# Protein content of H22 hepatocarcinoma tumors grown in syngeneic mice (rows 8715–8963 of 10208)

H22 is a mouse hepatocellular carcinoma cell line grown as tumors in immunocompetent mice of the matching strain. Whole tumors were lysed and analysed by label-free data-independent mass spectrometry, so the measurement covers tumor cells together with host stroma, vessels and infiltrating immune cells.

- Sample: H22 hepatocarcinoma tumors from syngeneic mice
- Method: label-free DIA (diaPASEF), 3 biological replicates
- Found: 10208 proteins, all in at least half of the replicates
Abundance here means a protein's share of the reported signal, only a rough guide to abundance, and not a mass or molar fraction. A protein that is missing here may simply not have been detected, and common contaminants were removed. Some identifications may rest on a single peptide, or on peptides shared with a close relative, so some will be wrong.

gene name	protein name	share (ppm)	found in
Clstn1	Calsyntenin-1	1.8	3/3
Nmrk1	Nicotinamide riboside kinase 1	1.8	3/3
Usp42	Ubiquitin carboxyl-terminal hydrolase 42	1.8	3/3
Tbc1d32	Protein broad-minded	1.8	3/3
Zdhhc8	Palmitoyltransferase ZDHHC8	1.8	2/3
Prkch	Protein kinase C eta type	1.8	3/3
Epcam	Epithelial cell adhesion molecule	1.8	3/3
Cep250	Centrosome-associated protein CEP250	1.8	3/3
Gpnmb	Transmembrane glycoprotein NMB	1.8	3/3
Snca	Alpha-synuclein	1.8	3/3
Ing3	Inhibitor of growth protein 3	1.8	3/3
Nol3	Nucleolar protein 3	1.8	3/3
Ociad2	OCIA domain-containing protein 2	1.8	3/3
Alkbh8	tRNA (carboxymethyluridine(34)-5-O)-methyltransferase ALKBH8	1.8	3/3
Naa80	N-alpha-acetyltransferase 80	1.8	3/3
Desi2	Deubiquitinase DESI2	1.8	3/3
Dapp1	Dual adapter for phosphotyrosine and 3-phosphotyrosine and 3-phosphoinositide	1.8	3/3
Sesn2	Sestrin-2	1.8	3/3
Camkmt	Calmodulin-lysine N-methyltransferase	1.8	3/3
Cd209d	CD209 antigen-like protein D	1.8	3/3
Eva1b	Protein eva-1 homolog B	1.8	3/3
Prss57	Serine protease 57	1.8	3/3
Znf296	Zinc finger protein 296	1.8	3/3
Cln8	Protein CLN8	1.8	3/3
Calhm6	Calcium homeostasis modulator protein 6	1.8	3/3
Greb1l	GREB1-like protein	1.8	3/3
Znf574	Zinc finger protein 574	1.8	3/3
Setdb2	Histone-lysine N-methyltransferase SETDB2	1.8	3/3
Gpbp1l1	Vasculin-like protein 1	1.8	3/3
Dusp4	Dual specificity protein phosphatase 4	1.8	3/3
Tnfrsf9	Tumor necrosis factor receptor superfamily member 9	1.8	3/3
Zranb3	DNA annealing helicase and endonuclease ZRANB3	1.8	3/3
Ndst2	Bifunctional heparan sulfate N-deacetylase/N-sulfotransferase 2	1.8	3/3
Jph1	Junctophilin-1	1.8	2/3
Dcun1d3	DCN1-like protein 3	1.8	3/3
Tlr8	Toll-like receptor 8	1.8	3/3
Adgra2	Adhesion G protein-coupled receptor A2	1.8	3/3
Ampd1	AMP deaminase 1	1.8	3/3
Enpep	Glutamyl aminopeptidase	1.8	3/3
Fbxl19	F-box/LRR-repeat protein 19	1.8	3/3
Flywch1	FLYWCH-type zinc finger-containing protein 1	1.8	3/3
Creb5	Cyclic AMP-responsive element-binding protein 5	1.8	3/3
Nipa1	Magnesium transporter NIPA1	1.8	3/3
Fbxo21	F-box only protein 21	1.8	3/3
Hddc3	Guanosine-3',5'-bis(diphosphate) 3'-pyrophosphohydrolase MESH1	1.8	3/3
Zbtb1	Zinc finger and BTB domain-containing protein 1	1.8	3/3
Lrrc75a	Leucine-rich repeat-containing protein 75A	1.8	3/3
Dstyk	Dual serine/threonine and tyrosine protein kinase	1.8	3/3
Q8BN57	Protein C3orf33 homolog	1.8	3/3
Rad9a	Cell cycle checkpoint control protein RAD9A	1.8	3/3
Etv3	ETS translocation variant 3	1.8	3/3
Plekha3	Pleckstrin homology domain-containing family A member 3	1.8	3/3
Lrrc58	Leucine-rich repeat-containing protein 58	1.8	3/3
Pir	Pirin	1.8	3/3
Atg14	Beclin 1-associated autophagy-related key regulator	1.8	3/3
Habp4	Intracellular hyaluronan-binding protein 4	1.8	3/3
Crlf1	Cytokine receptor-like factor 1	1.8	3/3
Szrd1	SUZ RNA-binding domain-containing	1.8	3/3
Spsb2	SPRY domain-containing SOCS box protein 2	1.8	3/3
Cd3d	T-cell surface glycoprotein CD3 delta chain	1.8	3/3
Slc26a6	Solute carrier family 26 member 6	1.8	3/3
Dcaf11	DDB1- and CUL4-associated factor 11	1.8	3/3
Trdn	Triadin	1.8	3/3
Ptov1	Prostate tumor-overexpressed gene 1 protein homolog	1.8	3/3
Adipor2	Adiponectin receptor protein 2	1.8	3/3
Amd2/Amd1	S-adenosylmethionine decarboxylase proenzyme 2	1.8	3/3
Gimap5/Gimap3	GTPase IMAP family member 5	1.8	3/3
Fbxo10	F-box only protein 10	1.8	3/3
Cdh1	Cadherin-1	1.8	3/3
Ces2c	Acylcarnitine hydrolase	1.8	2/3
Nfil3	Nuclear factor interleukin-3-regulated protein	1.8	3/3
Enpp3	Ectonucleotide pyrophosphatase/phosphodiesterase family member 3	1.8	3/3
Traf3	TNF receptor-associated factor 3	1.8	3/3
Hhipl1	HHIP-like protein 1	1.8	3/3
Abcc9	ATP-binding cassette sub-family C member 9	1.8	3/3
Slc35d1	Nucleotide sugar transporter SLC35D1	1.8	3/3
Ly96	Lymphocyte antigen 96	1.8	3/3
Fbxl3	F-box/LRR-repeat protein 3	1.8	3/3
Tmem184c	Transmembrane protein 184C	1.8	3/3
Cd2	T-cell surface antigen CD2	1.8	3/3
Hace1	E3 ubiquitin-protein ligase HACE1	1.8	3/3
Tmem260	Protein O-mannosyl-transferase TMEM260	1.8	3/3
Cdc25c	M-phase inducer phosphatase 3	1.8	3/3
Ugcg	Ceramide glucosyltransferase	1.7	3/3
Lrp2	Low-density lipoprotein receptor-related protein 2	1.7	3/3
Hacd4	Very-long-chain (3R)-3-hydroxyacyl-CoA dehydratase 4	1.7	3/3
Hmga1	High mobility group protein HMG-I/HMG-Y	1.7	3/3
Phlpp1	PH domain leucine-rich repeat-containing protein phosphatase 1	1.7	3/3
Sdk1	Protein sidekick-1	1.7	3/3
Nfkbil1	NF-kappa-B inhibitor-like protein 1	1.7	3/3
Klhl12	Kelch-like protein 12	1.7	3/3
Grb10	Growth factor receptor-bound protein 10	1.7	3/3
Kmt5a	N-lysine methyltransferase KMT5A	1.7	3/3
Cenpt	Centromere protein T	1.7	3/3
Zdhhc18	Palmitoyltransferase ZDHHC18	1.7	3/3
Atp10d	Phospholipid-transporting ATPase VD	1.7	3/3
Camsap3	Calmodulin-regulated spectrin-associated protein 3	1.7	3/3
Txndc16	Thioredoxin domain-containing protein 16	1.7	3/3
Usp20	Ubiquitin carboxyl-terminal hydrolase 20	1.7	3/3
Angptl6	Angiopoietin-related protein 6	1.7	2/3
Ift70b	Intraflagellar transport protein 70B	1.7	3/3
Mmd	Monocyte to macrophage differentiation factor	1.7	3/3
Hmgn1	Non-histone chromosomal protein HMG-14	1.7	2/3
Nod1	Nucleotide-binding oligomerization domain-containing protein 1	1.7	3/3
Pold4	DNA polymerase delta subunit 4	1.7	3/3
Pstk	L-seryl-tRNA(Sec) kinase	1.7	3/3
Znf496	Zinc finger protein 496	1.7	3/3
Slc7a11	Cystine/glutamate transporter	1.7	3/3
Mxi1	Max-interacting protein 1	1.7	2/3
Tmbim1	Protein lifeguard 3	1.7	3/3
Kif21b	Kinesin-like protein KIF21B	1.7	3/3
Tada2a	Transcriptional adapter 2-alpha	1.7	3/3
Stat4	Signal transducer and activator of transcription 4	1.7	3/3
Usp18	Ubl carboxyl-terminal hydrolase 18	1.7	3/3
Gfra2	GDNF family receptor alpha-2	1.7	2/3
Oxld1	Oxidoreductase-like domain-containing protein 1	1.7	3/3
Dpy19l3	Protein C-mannosyl-transferase DPY19L3	1.7	3/3
Zmat5	Zinc finger matrin-type protein 5	1.7	3/3
Klhdc8a	Kelch domain-containing protein 8A	1.7	2/3
Znf24	Zinc finger protein 24	1.7	3/3
Jcad	Junctional cadherin 5-associated protein	1.7	3/3
Plekho1	Pleckstrin homology domain-containing family O member 1	1.7	3/3
Mbd4	Methyl-CpG-binding domain protein 4	1.7	3/3
Map1lc3a	Microtubule-associated protein 1 light chain 3 alpha	1.7	3/3
Mga	MAX gene-associated protein	1.7	3/3
Cenpo	Centromere protein O	1.7	3/3
Asb11	Ankyrin repeat and SOCS box protein 11	1.7	3/3
Airim	AFG2-interacting ribosome maturation factor	1.7	3/3
Gpank1	G patch domain and ankyrin repeat-containing protein 1	1.7	3/3
Acp3	Prostatic acid phosphatase	1.7	3/3
Krcc1	Lysine-rich coiled-coil protein 1	1.7	3/3
Q922M7	Ashwin	1.7	3/3
Zscan21	Zinc finger and SCAN domain-containing protein 21	1.7	3/3
Znf263	Zinc finger protein 263	1.7	3/3
Rnf19b	E3 ubiquitin-protein ligase RNF19B	1.7	3/3
Ldhd	Probable D-lactate dehydrogenase, mitochondrial	1.7	3/3
Mapk12	Mitogen-activated protein kinase 12	1.7	3/3
Pomt2	Protein O-mannosyl-transferase 2	1.7	3/3
Mlxip	MLX-interacting protein	1.7	3/3
Afap1l2	Actin filament-associated protein 1-like 2	1.7	3/3
Rnf8	E3 ubiquitin-protein ligase RNF8	1.7	3/3
Klhl7	Kelch-like protein 7	1.7	3/3
Cldn1	Claudin-1	1.7	3/3
Sirt4	NAD-dependent protein lipoamidase sirtuin-4, mitochondrial	1.7	3/3
Cdin1	CDAN1-interacting nuclease 1	1.7	3/3
Nbea	Neurobeachin	1.7	3/3
Gas2l1	GAS2-like protein 1	1.7	3/3
Armcx1	Armadillo repeat-containing X-linked protein 1	1.7	3/3
Gimap1	GTPase IMAP family member 1	1.7	3/3
Kat2b	Histone acetyltransferase KAT2B	1.7	3/3
Matn2	Matrilin-2	1.7	3/3
Gpam	Glycerol-3-phosphate acyltransferase 1, mitochondrial	1.7	3/3
Phkg1	Phosphorylase b kinase gamma catalytic chain, skeletal muscle/heart isoform	1.7	3/3
Nudt18	8-oxo-dGDP phosphatase NUDT18	1.7	3/3
Sfrp1	Secreted frizzled-related protein 1	1.7	3/3
Ccnt2	Cyclin-T2	1.7	3/3
Mier3	Mesoderm induction early response protein 3	1.7	3/3
Bcl2	Apoptosis regulator Bcl-2	1.7	3/3
Id3	DNA-binding protein inhibitor ID-3	1.7	3/3
Faap20	Fanconi anemia core complex-associated protein 20	1.7	3/3
Hapstr1	HUWE1-associated protein modifying stress responses	1.7	3/3
Slc11a1	Natural resistance-associated macrophage protein 1	1.7	3/3
P2rx1	P2X purinoceptor 1	1.7	3/3
Radx	RPA-related protein RADX	1.7	3/3
Nr2c1	Nuclear receptor subfamily 2 group C member 1	1.7	3/3
Pla2g6	85/88 kDa calcium-independent phospholipase A2	1.7	3/3
Khdrbs3	KH domain-containing, RNA-binding, signal transduction-associated protein 3	1.7	2/3
Nfya	Nuclear transcription factor Y subunit alpha	1.7	3/3
Mif4gd	MIF4G domain-containing protein	1.7	3/3
Bclaf3	BCLAF1 and THRAP3 family member 3	1.6	3/3
Ip6k1	Inositol hexakisphosphate kinase 1	1.6	3/3
Sgtb	Small glutamine-rich tetratricopeptide repeat-containing protein beta	1.6	3/3
Tyr	Tyrosinase	1.6	2/3
Rhou	Rho-related GTP-binding protein RhoU	1.6	3/3
Dnmt3b	DNA (cytosine-5)-methyltransferase 3B	1.6	3/3
Chsy3	Chondroitin sulfate synthase 3	1.6	3/3
Lix1l	LIX1-like protein	1.6	3/3
Aasdh	Beta-alanine-activating enzyme	1.6	3/3
Cdh23	Cadherin-23	1.6	3/3
Ric8b	Chaperone Ric-8B	1.6	3/3
Kcnj8	ATP-sensitive inward rectifier potassium channel 8	1.6	3/3
Rxra	Retinoic acid receptor RXR-alpha	1.6	3/3
Tcaf2	TRPM8 channel-associated factor 2	1.6	3/3
Cdc42ep2	Cdc42 effector protein 2	1.6	3/3
Asb1	Ankyrin repeat and SOCS box protein 1	1.6	3/3
Ptprs	Receptor-type tyrosine-protein phosphatase S	1.6	3/3
Blnk	B-cell linker protein	1.6	3/3
Itpripl2	Inositol 1,4,5-trisphosphate receptor-interacting protein-like 2	1.6	3/3
Erbb3	Receptor tyrosine-protein kinase erbB-3	1.6	3/3
Efnb2	Ephrin-B2	1.6	3/3
Eepd1	Endonuclease/exonuclease/phosphatase family domain-containing protein 1	1.6	3/3
Rabl2	Rab-like protein 2A	1.6	3/3
Atp13a2	Polyamine-transporting ATPase 13A2	1.6	3/3
Znf382	Zinc finger protein 382	1.6	3/3
Pde8a	High affinity cAMP-specific and IBMX-insensitive 3',5'-cyclic phosphodiesterase 8A	1.6	3/3
Swt1	Transcriptional protein SWT1	1.6	3/3
Blzf1	Golgin-45	1.6	3/3
Znf629	Zinc finger protein 629	1.6	3/3
Ptprk	Receptor-type tyrosine-protein phosphatase kappa	1.6	3/3
Sgms2	Phosphatidylcholine:ceramide cholinephosphotransferase 2	1.6	3/3
Jade2	E3 ubiquitin-protein ligase Jade-2	1.6	3/3
Kdm5b	Lysine-specific demethylase 5B	1.6	3/3
Tma7	Translation machinery-associated protein 7	1.6	3/3
Npnt	Nephronectin	1.6	3/3
Fbxw4	F-box/WD repeat-containing protein 4	1.6	3/3
Tpgs1	Tubulin polyglutamylase complex subunit 1	1.6	3/3
Mtrf1	Peptide chain release factor 1, mitochondrial	1.6	3/3
Zcwpw1	Zinc finger CW-type PWWP domain protein 1	1.6	3/3
Haspin	Serine/threonine-protein kinase haspin	1.6	2/3
Cd37	Leukocyte antigen CD37	1.6	3/3
Fgd2	FYVE, RhoGEF and PH domain-containing protein 2	1.6	3/3
Znhit1	Zinc finger HIT domain-containing protein 1	1.6	3/3
Clcn6	H(+)/Cl(-) exchange transporter 6	1.6	3/3
Zkscan1	Zinc finger protein with KRAB and SCAN domains 1	1.6	3/3
Tbc1d9	TBC1 domain family member 9	1.6	3/3
Foxs1	Forkhead box protein S1	1.6	3/3
Cdt1	DNA replication factor Cdt1	1.6	3/3
Rwdd2b	RWD domain-containing protein 2B	1.6	3/3
Polg2	DNA polymerase subunit gamma-2	1.6	3/3
Adcy3	Adenylate cyclase type 3	1.6	3/3
Rgmb	Repulsive guidance molecule B	1.6	2/3
Rnf6	E3 ubiquitin-protein ligase RNF6	1.6	3/3
Ncoa1	Nuclear receptor coactivator 1	1.6	3/3
Acvrl1	Activin receptor type-1-like	1.6	3/3
S100a16	Protein S100-A16	1.6	3/3
Pprc1	Peroxisome proliferator-activated receptor gamma coactivator-related protein 1	1.6	3/3
Dffb	DNA fragmentation factor subunit beta	1.6	3/3
Pdss1	All trans-polyprenyl-diphosphate synthase PDSS1	1.6	3/3
Gkap1	G kinase-anchoring protein 1	1.6	3/3
Klhl1	Kelch-like protein 1	1.6	3/3
Cyb5d2	Neuferricin	1.6	3/3
Znf219	Zinc finger protein 219	1.6	3/3
Atf6	Cyclic AMP-dependent transcription factor ATF-6 alpha	1.6	3/3
Unc5b	Netrin receptor UNC5B	1.6	3/3
Dolk	Dolichol kinase	1.6	3/3
Slc66a1	Lysosomal amino acid transporter 1 homolog	1.6	3/3
Rcor2	REST corepressor 2	1.6	3/3
Dmwd	Dystrophia myotonica WD repeat-containing protein	1.6	3/3
Rad51ap1	RAD51-associated protein 1	1.6	3/3
Arel1	Apoptosis-resistant E3 ubiquitin protein ligase 1	1.6	3/3
Pof1b	Protein POF1B	1.6	2/3
Tmem175	Endosomal/lysosomal proton channel TMEM175	1.6	3/3
Thsd4	Thrombospondin type-1 domain-containing protein 4	1.6	3/3
Wrap73	WD repeat-containing protein WRAP73	1.6	3/3
Jup	Junction plakoglobin	1.6	3/3
Fuca2	Plasma alpha-L-fucosidase	1.6	3/3
Epc2	Enhancer of polycomb homolog 2	1.6	3/3
Gmcl1	Germ cell-less protein-like 1	1.6	3/3
Maf1	Repressor of RNA polymerase III transcription MAF1 homolog	1.6	3/3